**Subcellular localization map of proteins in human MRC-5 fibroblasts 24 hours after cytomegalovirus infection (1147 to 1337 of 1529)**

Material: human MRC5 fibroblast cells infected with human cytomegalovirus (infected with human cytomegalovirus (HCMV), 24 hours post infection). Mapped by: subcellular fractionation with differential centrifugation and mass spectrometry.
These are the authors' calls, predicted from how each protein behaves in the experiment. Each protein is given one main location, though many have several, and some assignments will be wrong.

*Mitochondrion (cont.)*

| Gene | Protein name | Note |
| --- | --- | --- |
| SLC25A6 | ADP/ATP translocase 3 |  |
| SLC30A9 | Proton-coupled zinc antiporter SLC30A9, mitochondrial |  |
| SLIRP | SRA stem-loop-interacting RNA-binding protein, mitochondrial |  |
| SMC4 | Structural maintenance of chromosomes protein 4 | annotated in UniProt as nucleus and cytoplasm |
| SOD2 | Superoxide dismutase [Mn], mitochondrial |  |
| SPATA20 | Spermatogenesis-associated protein 20 | annotated in UniProt as secreted |
| SPG7 | Mitochondrial inner membrane m-AAA protease component paraplegin |  |
| SPRYD4 | SPRY domain-containing protein 4 |  |
| SSBP1 | Single-stranded DNA-binding protein, mitochondrial |  |
| STOML2 | Stomatin-like protein 2, mitochondrial |  |
| SUCLA2 | Succinate--CoA ligase [ADP-forming] subunit beta, mitochondrial |  |
| SUCLG2 | Succinate--CoA ligase [GDP-forming] subunit beta, mitochondrial |  |
| SUOX | Sulfite oxidase, mitochondrial |  |
| SUPV3L1 | ATP-dependent RNA helicase SUPV3L1, mitochondrial |  |
| TAMM41 | Phosphatidate cytidylyltransferase, mitochondrial |  |
| TARS2 | Threonine--tRNA ligase, mitochondrial |  |
| TBRG4 | FAST kinase domain-containing protein 4 |  |
| TFAM | Transcription factor A, mitochondrial |  |
| TFB1M | Dimethyladenosine transferase 1, mitochondrial |  |
| TFB2M | Dimethyladenosine transferase 2, mitochondrial |  |
| TIMM10 | Mitochondrial import inner membrane translocase subunit Tim10 |  |
| TIMM13 | Mitochondrial import inner membrane translocase subunit Tim13 |  |
| TIMM21 | Mitochondrial import inner membrane translocase subunit Tim21 |  |
| TIMM23B | Mitochondrial import inner membrane translocase subunit Tim23B |  |
| TIMM44 | Mitochondrial import inner membrane translocase subunit TIM44 |  |
| TIMM50 | Mitochondrial import inner membrane translocase subunit TIM50 |  |
| TIMM8B | Mitochondrial import inner membrane translocase subunit Tim8 B |  |
| TIMM9 | Mitochondrial import inner membrane translocase subunit Tim9 |  |
| TMEM126A | Transmembrane protein 126A |  |
| TMEM65 | Transmembrane protein 65 |  |
| TMEM70 | Transmembrane protein 70, mitochondrial |  |
| TMLHE | Trimethyllysine dioxygenase, mitochondrial |  |
| TNPO1 | Transportin-1 | annotated in UniProt as cytoplasm and nucleus |
| TOMM40 | Mitochondrial import receptor subunit TOM40 homolog |  |
| TOMM70 | Mitochondrial import receptor subunit TOM70 |  |
| TRAP1 | Heat shock protein 75 kDa, mitochondrial |  |
| TRMT10C | tRNA methyltransferase 10 homolog C |  |
| TRNT1 | CCA tRNA nucleotidyltransferase 1, mitochondrial |  |
| TSFM | Elongation factor Ts, mitochondrial |  |
| TST | Thiosulfate sulfurtransferase |  |
| TTC19 | Tetratricopeptide repeat protein 19, mitochondrial |  |
| TUFM | Elongation factor Tu, mitochondrial |  |
| TXN2 | Thioredoxin, mitochondrial |  |
| TXNRD2 | Thioredoxin reductase 2, mitochondrial |  |
| UQCC1 | Ubiquinol-cytochrome c reductase complex assembly factor 1 |  |
| UQCC2 | Ubiquinol-cytochrome c reductase complex assembly factor 2 |  |
| UQCRB | Cytochrome b-c1 complex subunit 7 |  |
| UQCRC1 | Cytochrome b-c1 complex subunit 1, mitochondrial |  |
| UQCRFS1 | Cytochrome b-c1 complex subunit Rieske, mitochondrial |  |
| UQCRQ | Cytochrome b-c1 complex subunit 8 |  |
| VDAC2 | Non-selective voltage-gated ion channel VDAC2 |  |
| VDAC3 | Non-selective voltage-gated ion channel VDAC3 |  |
| VWA8 | von Willebrand factor A domain-containing protein 8 |  |
| WARS2 | Tryptophan--tRNA ligase, mitochondrial |  |
| XPNPEP3 | Xaa-Pro aminopeptidase 3 |  |
| YARS2 | Tyrosine--tRNA ligase, mitochondrial |  |

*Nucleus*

| Gene name | Description | Note |
| --- | --- | --- |
| ABCF2 | ATP-binding cassette sub-family F member 2 |  |
| ASCC3 | Activating signal cointegrator 1 complex subunit 3 |  |
| BLVRB | Flavin reductase (NADPH) | annotated in UniProt as cytoplasm |
| CAD | Multifunctional protein CAD |  |
| CHD4 | Chromodomain-helicase-DNA-binding protein 4 |  |
| DDX5 | Probable ATP-dependent RNA helicase DDX5 |  |
| DHX9 | ATP-dependent RNA helicase A |  |
| DNAJA1 | DnaJ homolog subfamily A member 1 |  |
| DNAJA2 | DnaJ homolog subfamily A member 2 | annotated in UniProt as membrane |
| DNAJB6 | DnaJ homolog subfamily B member 6 |  |
| EIF2AK2 | Interferon-induced, double-stranded RNA-activated protein kinase |  |
| EIF4A1 | Eukaryotic initiation factor 4A-I | annotated in UniProt as cytoplasm and perinuclear region |
| EIF4A3 | Eukaryotic initiation factor 4A-III |  |
| EIF4G2 | Eukaryotic translation initiation factor 4 gamma 2 |  |
| ELAVL1 | ELAV-like protein 1 |  |
| GBF1 | Golgi-specific brefeldin A-resistance guanine nucleotide exchange factor 1 | annotated in UniProt as Golgi and endoplasmic reticulum |
| GCN1 | Stalled ribosome sensor GCN1 | annotated in UniProt as cytoplasm |
| HDLBP | Vigilin |  |
| HNRNPA1 | Heterogeneous nuclear ribonucleoprotein A1 |  |
| HNRNPA2B1 | Heterogeneous nuclear ribonucleoproteins A2/B1 |  |
| HNRNPA3 | Heterogeneous nuclear ribonucleoprotein A3 |  |
| HNRNPF | Heterogeneous nuclear ribonucleoprotein F |  |
| HNRNPH1 | Heterogeneous nuclear ribonucleoprotein H |  |
| HNRNPH2 | Heterogeneous nuclear ribonucleoprotein H2 |  |
| HNRNPM | Heterogeneous nuclear ribonucleoprotein M |  |
| HNRNPU | Heterogeneous nuclear ribonucleoprotein U |  |
| HSPB8 | Heat shock protein beta-8 |  |
| IGF2BP1 | Insulin-like growth factor 2 mRNA-binding protein 1 |  |
| IGF2BP3 | Insulin-like growth factor 2 mRNA-binding protein 3 |  |
| IPO4 | Importin-4 |  |
| MAGED1 | Melanoma-associated antigen D1 |  |
| MATR3 | Matrin-3 |  |
| MLF2 | Myeloid leukemia factor 2 |  |
| NES | Nestin |  |
| NONO | Non-POU domain-containing octamer-binding protein |  |
| NUDT2 | Bis(5'-nucleosyl)-tetraphosphatase [asymmetrical] |  |
| PABPC4 | Polyadenylate-binding protein 4 | annotated in UniProt as cytoplasm |
| PMVK | Phosphomevalonate kinase | annotated in UniProt as cytoplasm and cytosol |
| PRKDC | DNA-dependent protein kinase catalytic subunit |  |
| PSMD13 | 26S proteasome non-ATPase regulatory subunit 13 |  |
| PSMD7 | 26S proteasome non-ATPase regulatory subunit 7 |  |
| RALY | RNA-binding protein Raly |  |
| RBM4 | RNA-binding protein 4 |  |
| RPL21 | Large ribosomal subunit protein eL21 | annotated in UniProt as cytoplasm and cytosol |
| RPL23 | Large ribosomal subunit protein uL14 | annotated in UniProt as cytoplasm |
| RPS5 | Small ribosomal subunit protein uS7 |  |
| RTCB | RNA-splicing ligase RtcB homolog |  |
| RUVBL1 | RuvB-like 1 |  |
| SFPQ | Splicing factor, proline- and glutamine-rich |  |
| SMTN | Smoothelin | annotated in UniProt as cytoplasm and cytoskeleton |
| SNU13 | NHP2-like protein 1 |  |
| SON | Protein SON |  |
| SRSF1 | Serine/arginine-rich splicing factor 1 |  |
| SRSF12 | Serine/arginine-rich splicing factor 12 |  |
| STAT2 | Signal transducer and activator of transcription 2 |  |
| TARDBP | TAR DNA-binding protein 43 |  |
| TRIM28 | Transcription intermediary factor 1-beta |  |
| U2AF1 | Splicing factor U2AF 35 kDa subunit |  |
| XRCC6 | X-ray repair cross-complementing protein 6 |  |

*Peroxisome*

| Gene | Protein | Note |
| --- | --- | --- |
| ABCD1 | ATP-binding cassette sub-family D member 1 |  |
| ABCD3 | ATP-binding cassette sub-family D member 3 |  |
| ACAA1 | 3-ketoacyl-CoA thiolase, peroxisomal |  |
| ACAD11 | Acyl-CoA dehydrogenase family member 11 |  |
| ACBD5 | Acyl-CoA-binding domain-containing protein 5 |  |
| ACOT8 | Acyl-coenzyme A thioesterase 8 |  |
| ACOX1 | Peroxisomal acyl-coenzyme A oxidase 1 |  |
| ACOX3 | Peroxisomal acyl-coenzyme A oxidase 3 |  |
| AGPS | Alkyldihydroxyacetonephosphate synthase, peroxisomal |  |
| BANF1 | Barrier-to-autointegration factor | annotated in UniProt as nucleus and chromosome |
| CAT | Catalase |  |
| CROT | Peroxisomal carnitine O-octanoyltransferase |  |
| DECR2 | Peroxisomal 2,4-dienoyl-CoA reductase [(3E)-enoyl-CoA-producing] |  |
| DHRS4 | Dehydrogenase/reductase SDR family member 4 |  |
| EHHADH | Peroxisomal bifunctional enzyme |  |
| EMD | Emerin | annotated in UniProt as nucleus |
| FAR1 | Fatty acyl-CoA reductase 1 |  |
| GNPAT | Dihydroxyacetone phosphate acyltransferase |  |
| GPD1L | Glycerol-3-phosphate dehydrogenase 1-like protein | annotated in UniProt as cytoplasm |
| GSTK1 | Glutathione S-transferase kappa 1 |  |
| HACL1 | 2-hydroxyacyl-CoA lyase 1 |  |
| HSD17B4 | Peroxisomal multifunctional enzyme type 2 |  |
| HSPG2 | Basement membrane-specific heparan sulfate proteoglycan core protein | annotated in UniProt as secreted and extracellular space |
| LMNA | Prelamin-A/C | annotated in UniProt as nucleus and nucleoplasm |
| LONP2 | Lon protease homolog 2, peroxisomal |  |
| PEX11B | Peroxisomal membrane protein 11B |  |
| PEX13 | Peroxisomal membrane protein PEX13 |  |
| PEX14 | Peroxisomal membrane protein PEX14 |  |
| PEX16 | Peroxisomal membrane protein PEX16 |  |
| PEX3 | Peroxisomal biogenesis factor 3 |  |
| PHYH | Phytanoyl-CoA dioxygenase, peroxisomal |  |
| RPL15 | Large ribosomal subunit protein eL15 | annotated in UniProt as cytoplasm |
| RPL7 | Large ribosomal subunit protein uL30 | annotated in UniProt as cytoplasm |
| RPL7A | Large ribosomal subunit protein eL8 | annotated in UniProt as cytoplasm |
| SCP2 | Sterol carrier protein 2 |  |

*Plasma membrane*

| Gene | Name | Note |
| --- | --- | --- |
| ABCC1 | Multidrug resistance-associated protein 1 |  |
| ABCC4 | ATP-binding cassette sub-family C member 4 |  |
| ACVR1 | Activin receptor type-1 |  |
| ADAM17 | Disintegrin and metalloproteinase domain-containing protein 17 |  |
| ADGRE5 | Adhesion G protein-coupled receptor E5 |  |
| ALCAM | CD166 antigen |  |
| ANPEP | Aminopeptidase N |  |
| ANTXR2 | Anthrax toxin receptor 2 |  |
| AP2A1 | AP-2 complex subunit alpha-1 |  |
| AP2A2 | AP-2 complex subunit alpha-2 |  |
| AP2B1 | AP-2 complex subunit beta |  |
| AP2M1 | AP-2 complex subunit mu |  |
| ARF6 | ADP-ribosylation factor 6 |  |
| ARL15 | ADP-ribosylation factor-like protein 15 |  |
| ATP11C | Phospholipid-transporting ATPase IG |  |
| ATP12A | Potassium-transporting ATPase alpha chain 2 |  |
| ATP1A1 | Sodium/potassium-transporting ATPase subunit alpha-1 |  |
| ATP1B1 | Sodium/potassium-transporting ATPase subunit beta-1 |  |
| ATP1B3 | Sodium/potassium-transporting ATPase subunit beta-3 |  |
| ATP2B1 | Plasma membrane calcium-transporting ATPase 1 |  |
| ATP2B4 | Plasma membrane calcium-transporting ATPase 4 |  |
| BASP1 | Brain acid soluble protein 1 |  |
| BCAM | Basal cell adhesion molecule |  |
| BSG | Basigin |  |
| BST1 | ADP-ribosyl cyclase/cyclic ADP-ribose hydrolase 2 |  |
| BTN2A1 | Butyrophilin subfamily 2 member A1 |  |
| CACNA2D1 | Voltage-dependent calcium channel subunit alpha-2/delta-1 |  |
| CADM1 | Cell adhesion molecule 1 |  |
| CALHM5 | Calcium homeostasis modulator protein 5 |  |
| CALM1 | Calmodulin-1 | annotated in UniProt as cytoplasm and cytoskeleton |
| CAPN5 | Calpain-5 |  |
| CAPZA1 | F-actin-capping protein subunit alpha-1 | annotated in UniProt as cytoplasm and cytoskeleton |
| CAV2 | Caveolin-2 |  |
| CAVIN1 | Caveolae-associated protein 1 |  |
| CAVIN2 | Caveolae-associated protein 2 | annotated in UniProt as cytoplasm and cytosol |
| CAVIN3 | Caveolae-associated protein 3 | annotated in UniProt as cytoplasm and membrane |
| CCNY | Cyclin-Y |  |
| CD151 | CD151 antigen |  |
| CD248 | Endosialin |  |
| CD274 | Programmed cell death 1 ligand 1 |  |
| CD276 | CD276 antigen |  |